**Mus musculus Faim2 (Protein lifeguard 2)**

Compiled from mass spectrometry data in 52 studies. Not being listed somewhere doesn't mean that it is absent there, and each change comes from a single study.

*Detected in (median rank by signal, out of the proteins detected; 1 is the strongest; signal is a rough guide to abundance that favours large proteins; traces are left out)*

cerebrospinal fluid [#960 of 2200 (1 study)]
striatum [#1600 of 5200 (4 studies, 1300 to 2900)]
corpus callosum [#1800 of 5100 (2 studies, 860 to 2700)]
spinal cord [#2200 of 5300 (2 studies, 1200 to 3100)]
cortex [#1600 of 2500 (2 studies, 390 to 2800)]
cerebellum [#2300 of 4800 (2 studies, 1900 to 2700)]
cultured hippocampal neurons [#2300 of 4400 (1 study)]
ventral tegmental area [#2000 of 3200 (1 study)]
hippocampus [#2600 of 5500 (13 studies, middle half 2100 to 2800)]
cerebral cortex [#2900 of 6600 (7 studies, 2000 to 4400)]
prefrontal cortex [#3100 of 6400 (1 study)]
thalamus [#3700 of 8800 (1 study)]
cortical neurons [#3700 of 8600 (1 study)]
brain [#3300 of 6000 (11 studies, middle half 2600 to 3800)]
hypothalamus [#3400 of 6200 (2 studies, 3200 to 3600)]

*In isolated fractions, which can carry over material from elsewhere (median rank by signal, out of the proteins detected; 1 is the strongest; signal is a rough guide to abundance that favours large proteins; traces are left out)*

striatum, synaptosomes [#1300 of 7800 (1 study)]
inferior colliculus, synaptosome-enriched P2 fraction [#1000 of 4700 (1 study)]
hippocampus, synaptosomes [#1300 of 5000 (1 study)]

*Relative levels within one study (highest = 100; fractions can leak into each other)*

brain 100, liver 21, kidney 16
dorsal spinal cord 100, dorsal root ganglion 7

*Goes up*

glutamatergic neuron-specific Fbxo7 knockout vs wild type — synaptic membrane fraction from striatum of mice — 1.8-fold (n=3)

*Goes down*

spared nerve injury vs sham, 14 days after surgery — L3-5 dorsal root ganglia of 4-week-old male mice — 1.5-fold (n=6)

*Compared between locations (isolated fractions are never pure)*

cerebellum vs hippocampus, males — Mus musculus synaptic membranes — 2.2-fold lower (n=4)
dorsal spinal cord vs dorsal root ganglia — Mus musculus — 14-fold higher (n=6)
kidney vs brain — Mus musculus — 6.4-fold lower (n=2)
liver vs brain — Mus musculus — 4.7-fold lower (n=2)

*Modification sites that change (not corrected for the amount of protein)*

S7 phosphorylation (Q8K097): TrkC D240A;D242A knock-in vs wild type — cortex of 4-6 week-old mice — 1.4-fold higher (n=4)
S7 phosphorylation (Q8K097): TrkC D240A;D242A knock-in vs wild type — hippocampus of 4-week-old mice — 1.3-fold higher (n=4)
S7 phosphorylation (Q8K097): pilocarpine-induced status epilepticus vs mock treatment, both 4 h after, diazepam given to both — hippocampus of adult male C57BL/6N mice — 1.4-fold lower (n=4)